RABGGTB – Geranylgeranyl transferase type-2 subunit beta, Homo sapiens (entries 1 to 264 of 529)

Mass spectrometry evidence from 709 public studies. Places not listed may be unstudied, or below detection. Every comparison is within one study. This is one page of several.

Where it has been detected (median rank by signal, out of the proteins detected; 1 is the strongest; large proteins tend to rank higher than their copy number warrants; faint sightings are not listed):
  HEK293T cells (Homo sapiens with Severe acute respiratory syndrome coronavirus 2)  no. 850 of 5200 (1 study)
  lens  no. 370 of 880 (2 studies, 360 to 390)
  IMR-90 cells  no. 1100 of 7500 (1 study)
  lymphoma cell lines  no. 1300 of 9100 (1 study)
  SK-MEL-147 cells  no. 1300 of 8000 (1 study)
  SK-MEL-2 cells  no. 1200 of 6600 (1 study)
  skin-derived mast cells  no. 1000 of 4100 (1 study)
  cardiac organoids  no. 1400 of 6600 (1 study)
  LPS141 cells  no. 1500 of 6600 (1 study)
  MelJuSo cells  no. 1500 of 6700 (1 study)
  Flp-In 293 cells  no. 1700 of 7700 (1 study)
  MFM223 and MDA-MB-231 cells  no. 1700 of 6900 (1 study)
  OMM2.5 cells  no. 1200 of 3400 (1 study)
  red blood cells  no. 640 of 930 (1 study)
  blood outgrowth endothelial cells  no. 1900 of 8300 (1 study)
  aortic endothelial cells  no. 2000 of 8600 (1 study)
  brain endothelial cells  no. 2000 of 8500 (1 study)
  H4 neuroglioma cells  no. 1300 of 3500 (1 study)
  telencephalic organoids  no. 1700 of 5900 (1 study)
  ES-2 cells  no. 1500 of 4800 (1 study)
  liver endothelial cells  no. 2100 of 8400 (1 study)
  BxPC-3 cells  no. 1300 of 3400 (2 studies)
  blood  no. 1300 of 3400 (1 study)
  reticulocytes  no. 800 of 1200 (1 study)
  colon cancer cells  no. 1900 of 6100 (1 study)
  BLM cells  no. 2100 of 7700 (1 study)
  H1299 cells  no. 2100 of 7300 (3 studies, 1700 to 2800)
  A431 cells  no. 1900 of 6200 (4 studies, 1100 to 2700)
  KM12C cells  no. 2000 of 6800 (1 study)
  MDA-MB-231-LM2 cells  no. 1800 of 5600 (1 study)
  OVSAHO cells  no. 1700 of 5000 (1 study)
  H460 cells  no. 2000 of 6500 (1 study)
  tear fluid  no. 1300 of 2700 (2 studies)
  HCT-15 cells  no. 1900 of 5900 (2 studies, 1300 to 2500)
  iPSC-derived neurons  no. 2100 of 6900 (3 studies, 1800 to 3600)
  cardiac endothelial cells  no. 2300 of 8400 (1 study)
  NCI-H23 cells  no. 1900 of 6100 (2 studies, 1500 to 2400)
  kidney endothelial cells  no. 2300 of 8500 (1 study)
  HEK293 Flp-In cells  no. 2300 of 8400 (1 study)
  OVCAR-8 cells  no. 2000 of 6000 (3 studies, 1400 to 4000)
  lung endothelial cells  no. 2300 of 8500 (1 study)
  NCI-H292 cells  no. 2000 of 6000 (1 study)
  SK-MEL-28 cells  no. 2700 of 11000 (1 study)
  DU145 cells  no. 2100 of 6200 (2 studies)
  BE(2)-C cells  no. 2000 of 5400 (2 studies)
  KM12SM cells  no. 2200 of 6700 (1 study)
  SK-N-BE(2)-C cells  no. 1800 of 4700 (1 study)
  HUVEC  no. 2300 of 7500 (4 studies, 2000 to 2900)
  MD55A3 cells  no. 2400 of 7700 (1 study)
  BeWo b30 cells  no. 1600 of 3400 (1 study)
  UM-UC-3 cells  no. 1900 of 5200 (1 study)
  bronchoalveolar lavage fluid  no. 1200 of 1800 (1 study)
  SW1463 cells  no. 2500 of 8600 (1 study)
  SNU-C5 cells (Homo sapiens with Escherichia coli)  no. 2600 of 9100 (1 study)
  MOLM-13 cells  no. 2300 of 6600 (2 studies, 1400 to 3100)
  HUVEC-CS cells  no. 2100 of 5900 (1 study)
  endothelial colony forming cells  no. 2600 of 8300 (1 study)
  RD cells  no. 2500 of 7700 (2 studies, 2300 to 2700)
  1BR3-hTERT cells  no. 2400 of 7400 (1 study)
  THP-1 macrophages  no. 2100 of 5200 (6 studies, 1000 to 3200)
  SNU-C5 cells  no. 2600 of 8000 (1 study)
  low-grade serous ovarian cancer cells  no. 1700 of 3400 (1 study)
  SK-MEL-239 cells  no. 2000 of 4700 (1 study)
  Ishikawa cells  no. 2400 of 6800 (1 study)
  HPNE cells  no. 2000 of 4900 (1 study)
  MIA PaCa-2 cells  no. 2300 of 6100 (9 studies, middle half 2200 to 3000)
  SaOS-2 cells  no. 2100 of 5400 (2 studies, 1800 to 2500)
  KM12L4a cells  no. 2200 of 5600 (1 study)
  mature monocyte-derived dendritic cells (Homo sapiens with human herpesvirus 1)  no. 1800 of 3800 (1 study)
  brainstem  no. 1800 of 4000 (1 study)
  1321N1 cells  no. 3000 of 11000 (1 study)
  HAP1 cells  no. 2500 of 7100 (10 studies, middle half 1900 to 3200)
  NCI-H1975 cells  no. 2600 of 7900 (1 study)
  CaOV3 cells  no. 2100 of 5000 (1 study)
  HCT116 cells  no. 2300 of 5900 (26 studies, middle half 1800 to 2700)
  U2OS cells  no. 2400 of 6600 (13 studies, middle half 1800 to 3100)
  786-O cells  no. 1400 of 2200 (1 study)
  prostate cancer cells  no. 2900 of 9600 (1 study)
  RPE-1 cells  no. 2000 of 4600 (1 study)
  MCF10A cells  no. 2500 of 7200 (5 studies, 2000 to 3100)
  RKO cells  no. 2300 of 5900 (5 studies, 1900 to 3900)
  HL-60 cells  no. 2200 of 5400 (3 studies, 1600 to 3900)
  interventricular septum  no. 2200 of 5400 (1 study)
  monocyte-derived mature dendritic cells (Homo sapiens with Human alphaherpesvirus 1)  no. 1900 of 3900 (1 study)
  choroid plexus organoids  no. 2400 of 6300 (1 study)
  A375 cells  no. 2400 of 6000 (12 studies, middle half 1900 to 2600)
  HEK293 cells  no. 2500 of 7000 (34 studies, middle half 2000 to 3300)
  AC16 cells  no. 2500 of 6500 (2 studies, 2400 to 2600)
  glioblastoma cells  no. 2600 of 7200 (3 studies, 2100 to 4200)
  HaCaT cells  no. 2900 of 9000 (2 studies, 2800 to 3000)
  middle temporal gyrus  no. 1800 of 3200 (1 study)
  iPSC-derived astrocytes (Homo sapiens with JC polyomavirus)  no. 2700 of 7600 (1 study)
  epidermis of skin equivalent  no. 1900 of 3700 (1 study)
  HFF-1 cells  no. 2500 of 6500 (2 studies)
  T24 cells  no. 2500 of 6400 (2 studies, 2000 to 2900)
  C1R cells  no. 1500 of 2200 (1 study)
  monocyte-derived mature dendritic cells  no. 2000 of 3900 (1 study)
  CD4+ CAR-T cells  no. 2200 of 5100 (1 study)
  primary hepatocytes  no. 2300 of 5400 (2 studies, 2200 to 2400)
  cholangiocytes  no. 2700 of 7500 (1 study)
  ChiPS4 cells  no. 2000 of 3900 (1 study)
  sensorimotor cortex  no. 1800 of 3200 (1 study)
  substantia nigra  no. 2200 of 5000 (2 studies, 1900 to 2500)
  A375R cells  no. 2400 of 5600 (1 study)
  CD8+ CAR-T cells  no. 2500 of 6400 (1 study)
  adrenal gland  no. 2500 of 6300 (3 studies, 1700 to 2600)
  mature monocyte-derived dendritic cells  no. 2000 of 3800 (1 study)
  NT2-D1 cells  no. 2200 of 4800 (1 study)
  LS174T cells  no. 2200 of 4700 (2 studies, 2000 to 2400)
  HT-29 cells  no. 3000 of 9100 (3 studies, 2300 to 3200)
  colon organoids  no. 2800 of 7500 (1 study)
  T cells  no. 2200 of 4800 (4 studies, 1500 to 2900)
  Huh7 cells  no. 2800 of 7400 (9 studies, middle half 2600 to 3700)
  articular chondrocytes  no. 2700 of 7200 (1 study)
  transplanted colon organoids  no. 2600 of 6700 (1 study)
  iPSC-derived neuronal cells  no. 2800 of 7600 (1 study)
  HT-1080 cells  no. 2300 of 5000 (5 studies, 1400 to 3200)
  monocyte-derived mature dendritic cells (Homo sapiens with Human alphaherpesvirus 2)  no. 2000 of 3900 (1 study)
  HEK293T cells  no. 2400 of 5600 (35 studies, middle half 1600 to 3100)
  aortic smooth muscle cells  no. 2400 of 5300 (1 study)
  N/TERT keratinocytes  no. 2200 of 4700 (1 study)
  EA.hy926 cells  no. 2900 of 7900 (2 studies, 2300 to 3500)
  OPM-2 cells  no. 3000 of 8100 (1 study)
  anterior lens capsule  no. 2400 of 5500 (1 study)
  HMC3 cells  no. 3000 of 8200 (1 study)
  A549 cells (Homo sapiens with Influenza A virus)  no. 3100 of 8600 (3 studies, 3000 to 5300)
  EGI-1 cells  no. 2500 of 5800 (1 study)
  MDA-MB-468 cells  no. 2700 of 6700 (3 studies, 2400 to 3600)
  OECM-1 cells  no. 2700 of 6700 (1 study)
  hepatic progenitor cells  no. 1900 of 3400 (1 study)
  HFFF2 cells (Homo sapiens with Human betaherpesvirus 5)  no. 2700 of 6800 (1 study)
  HepG2 cells  no. 2700 of 6700 (17 studies, middle half 2500 to 3300)
  cultured cancer cells  no. 3000 of 8300 (1 study)
  mature monocyte-derived dendritic cells (Homo sapiens with human herpesvirus 2)  no. 2100 of 3800 (1 study)
  U-87 MG cells  no. 2900 of 7400 (3 studies, 1300 to 4100)
  143B cells  no. 2200 of 4500 (1 study)
  DLD-1 cells  no. 2400 of 5200 (6 studies, 1800 to 3100)
  K029A cells  no. 2700 of 6600 (1 study)
  mammary epithelial and breast cancer cell lines  no. 2200 of 4300 (1 study)
  coronary artery endothelial cells  no. 2300 of 4800 (2 studies, 2000 to 2600)
  jejunal enteroids  no. 2800 of 6700 (1 study)
  coronary artery smooth muscle cells  no. 2000 of 3600 (2 studies)
  NCI-H1650 cells  no. 2000 of 3300 (1 study)
  granulosa cells  no. 2600 of 5700 (1 study)
  colon goblet cells  no. 2800 of 6800 (1 study)
  colorectal tumor  no. 3000 of 8000 (2 studies, 3000 to 3100)
  H441 cells  no. 3000 of 7700 (2 studies, 2500 to 3500)
  myoblasts  no. 2000 of 3400 (1 study)
  HEL cells  no. 2500 of 5500 (1 study)
  LNCaP AI cells  no. 2800 of 6700 (1 study)
  melanoma  no. 3000 of 7400 (2 studies, 1900 to 4000)
  bronchial epithelial cells (Homo sapiens with Severe acute respiratory syndrome-related coronavirus)  no. 2500 of 5400 (1 study)
  ERα-CALUX cells  no. 2400 of 4700 (1 study)
  monocyte-derived macrophages  no. 2600 of 5700 (6 studies, 950 to 3100)
  MRC-5 cells (Homo sapiens with Simian adenovirus Y25 with Severe acute respiratory syndrome coronavirus 2)  no. 2700 of 5900 (1 study)
  mesenchymal stem cells  no. 2900 of 6900 (2 studies)
  myoblasts (Homo sapiens with Zika virus)  no. 2000 of 3300 (1 study)
  SeAx cells  no. 2100 of 3500 (1 study)
  OCI-AML3 cells  no. 2300 of 4200 (2 studies, 2100 to 2400)
  iPSC-derived dopaminergic neurons  no. 3300 of 8800 (1 study)
  OE33 cells  no. 2600 of 5500 (1 study)
  temporal cortex  no. 2400 of 4800 (2 studies, 2200 to 2600)
  prostate cancer organoids  no. 3000 of 7100 (1 study)
  MUTZ-3 cells  no. 2300 of 4200 (1 study)
  BT-474 cells  no. 2700 of 5800 (4 studies, 2000 to 3100)
  colorectal cancer organoids  no. 2800 of 6300 (2 studies, 2800 to 2900)
  U937 cells  no. 2500 of 5100 (4 studies, 2100 to 3700)
  skin organoid epidermis  no. 3000 of 7100 (1 study)
  LS180 cells  no. 3700 of 11000 (1 study)
  keratinocytes  no. 2300 of 4100 (4 studies, 1100 to 2700)
  bronchial epithelial cells  no. 2200 of 3700 (3 studies, 1200 to 2400)
  T-REx-293 cells  no. 3000 of 7100 (2 studies, 2800 to 3200)
  Kasumi-1 cells  no. 2400 of 4500 (3 studies, 2400 to 3700)
  A549-ACE2 cells (Homo sapiens with Severe acute respiratory syndrome coronavirus 2)  no. 2700 of 5700 (2 studies, 2200 to 3200)
  MRC-5 cells  no. 2800 of 5900 (1 study)
  KMS-34 cells  no. 2500 of 4700 (1 study)
  Jurkat cells  no. 2900 of 6700 (12 studies, middle half 2800 to 3200)
  Panc 10.05 cells  no. 2700 of 5500 (1 study)
  Huh7 cells (Homo sapiens with MERS coronavirus)  no. 3000 of 6900 (1 study)
  A2780 cells  no. 3100 of 7300 (3 studies, 2800 to 3200)
  KURAMOCHI cells  no. 2600 of 5100 (1 study)
  293T cells (Homo sapiens with Severe acute respiratory syndrome coronavirus 2)  no. 3200 of 7600 (1 study)
  HD-MB03 cells  no. 2400 of 4300 (2 studies, 1800 to 3000)
  T-ALL cells  no. 3100 of 7500 (1 study)
  K562 cells  no. 2900 of 6200 (19 studies, middle half 2500 to 3700)
  NCI-H2030 cells  no. 2700 of 5600 (2 studies, 2000 to 3500)
  BJ-5ta cells  no. 2900 of 6400 (1 study)
  H226 cells  no. 2000 of 3100 (1 study)
  SK-BR-3 cells  no. 2700 of 5600 (3 studies, 2000 to 2700)
  pancreatic neuroendocrine neoplasm  no. 3100 of 7000 (1 study)
  Huh7 cells (Homo sapiens with SARS coronavirus)  no. 2900 of 6500 (1 study)
  MDA-MB-231 cells  no. 2700 of 5600 (21 studies, middle half 2200 to 3200)
  SW480 cells  no. 3200 of 7400 (6 studies, 2000 to 4600)
  microglia  no. 3100 of 7200 (1 study)
  HMy2.C1R cells  no. 3200 of 7700 (1 study)
  placenta barrier model  no. 3100 of 7000 (1 study)
  bronchial epithelial cells (Homo sapiens with Severe acute respiratory syndrome coronavirus 2)  no. 2700 of 5400 (1 study)
  293T cells  no. 3200 of 7600 (1 study)
  Huh7 xenograft tumor (Homo sapiens with Mus musculus)  no. 2500 of 4400 (1 study)
  NCI-H1568 cells  no. 3100 of 7200 (1 study)
  RPTEC/TERT1 cells  no. 2300 of 4000 (1 study)
  MV4-11 cells  no. 3100 of 7000 (4 studies, 2500 to 4000)
  A549-ACE2 cells  no. 2800 of 5700 (2 studies, 2200 to 3500)
  pancreatic stellate cells  no. 2400 of 4200 (1 study)
  Panc-1 cells  no. 3000 of 6600 (5 studies, 2100 to 3300)
  MCF-7 cells  no. 3100 of 6700 (16 studies, middle half 2300 to 4400)
  HepAD38 cells  no. 2500 of 4400 (1 study)
  MEL202 R625G-DEG cells  no. 3300 of 7900 (1 study)
  ovarian tumor  no. 3400 of 8100 (2 studies, 2500 to 4200)
  22Rv1 cells  no. 3100 of 7000 (2 studies, 2600 to 3700)
  U251 cells  no. 2800 of 5400 (3 studies, 2300 to 3300)
  PSN1 cells  no. 3500 of 8900 (1 study)
  A673 cells  no. 2900 of 5900 (2 studies)
  A549 cells  no. 3200 of 7300 (17 studies, middle half 2800 to 4000)
  cultured breast cell line  no. 3100 of 6900 (1 study)
  THP-1 macrophages (Homo sapiens with Vaccinia virus)  no. 3200 of 7200 (1 study)
  neuroblastoma cells  no. 2300 of 3800 (1 study)
  RERF-LC-KJ cells  no. 2200 of 3300 (1 study)
  Huh7 cells (Homo sapiens with Severe acute respiratory syndrome coronavirus 2)  no. 3300 of 7600 (1 study)
  2-cell embryo  no. 3000 of 6100 (1 study)
  liver spheroids  no. 2900 of 5900 (1 study)
  Caco-2 cells  no. 3100 of 6800 (3 studies, 2300 to 3400)
  left ventricle  no. 3000 of 6200 (3 studies, 2900 to 3400)
  hippocampus  no. 2400 of 4100 (1 study)
  PC-3 cells  no. 3200 of 7200 (6 studies, 2200 to 4200)
  iPSC-derived midbrain dopaminergic neurons  no. 3200 of 6800 (2 studies, 2900 to 3400)
  OV81.2 cells  no. 3300 of 7200 (1 study)
  aortic valve  no. 2400 of 3800 (1 study)
  NCI-H838 cells  no. 2200 of 3100 (1 study)
  iPSC-derived macrophages  no. 2800 of 5300 (3 studies, 1700 to 3700)
  Expi293F cells  no. 2300 of 3400 (1 study)
  double-positive cells  no. 2900 of 5800 (1 study)
  cancer cell lines  no. 3200 of 6900 (2 studies, 3000 to 3500)
  Calu-3 cells (Homo sapiens with Severe acute respiratory syndrome coronavirus 2)  no. 3300 of 7400 (3 studies, 2500 to 4800)
  pancreatic islets  no. 2700 of 4700 (3 studies, 2300 to 3500)
  lung  no. 3300 of 7300 (4 studies, 2700 to 4400)
  SW480 and SW620 cells  no. 2400 of 3700 (1 study)
  OCI-AML2 cells  no. 2800 of 5200 (2 studies, 2000 to 3600)
  neurons  no. 3000 of 5800 (1 study)
  leukemic stem/progenitor cells  no. 3500 of 7800 (1 study)
  gingival fibroblasts (Homo sapiens with Human alphaherpesvirus 1)  no. 2800 of 5200 (1 study)
  MO3.13 cells  no. 2200 of 3200 (1 study)
  induced pluripotent stem cells  no. 3500 of 7900 (11 studies, middle half 3200 to 3900)
  dermal fibroblasts  no. 3000 of 5700 (5 studies, 2200 to 3800)
  SUM159PT cells  no. 2900 of 5600 (5 studies, 1200 to 3400)
  SNU-423 cells  no. 3200 of 6600 (1 study)
  embryoid bodies  no. 2700 of 4700 (1 study)
  hepatocyte-like cells  no. 2300 of 3300 (1 study)
  iPSC-derived astrocytes  no. 3300 of 6900 (2 studies, 2500 to 4100)
  sperm  no. 2800 of 5000 (3 studies, 2300 to 3000)
  giant cell tumor of bone cells  no. 3300 of 7000 (1 study)
  ARPE-19 cells  no. 3200 of 6600 (2 studies, 2500 to 3900)
  A549 cells (Homo sapiens with Simian adenovirus Y25 with Severe acute respiratory syndrome coronavirus 2)  no. 3200 of 6400 (1 study)
  pancreatic cancer cell lines  no. 2400 of 3500 (1 study)
  liver  no. 2900 of 5300 (9 studies, middle half 2500 to 3300)
  RPMI-8226 cells  no. 3200 of 6200 (2 studies, 3100 to 3200)
  hTERT RPE-1 cells  no. 3600 of 7800 (2 studies, 3000 to 4100)
  A-498 cells  no. 3500 of 7400 (1 study)
  bone marrow mesenchymal stem cells  no. 3400 of 7100 (1 study)
  HLE-B3 cells  no. 2800 of 4600 (1 study)
  bone marrow mesenchymal progenitor cells  no. 2400 of 3500 (1 study)
  JHOC-5 cells  no. 3400 of 6900 (2 studies, 2800 to 4000)
  THP-1 cells  no. 3200 of 6100 (10 studies, middle half 2200 to 3800)
  white matter  no. 2900 of 5200 (2 studies, 2300 to 3600)